Title: Glycine max LOC100499625 (Aconitate hydratase) [I1J8H1]

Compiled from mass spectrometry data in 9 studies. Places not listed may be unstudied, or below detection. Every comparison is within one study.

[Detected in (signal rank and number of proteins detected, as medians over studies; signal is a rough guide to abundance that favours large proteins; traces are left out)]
* root	#100 of 5500 (1 study)
* radicle	#200 of 3100 (1 study)
* tofu	#230 of 1300 (1 study)
* miso (microbial community with Glycine max)	#250 of 1200 (1 study)
* alternative protein food	#750 of 4300 (1 study)
* leaf	#580 of 1800 (4 studies, 270 to 2000)
* tempeh (microbial community with Glycine max)	#450 of 1100 (1 study)
* seed	#840 of 3500 (1 study)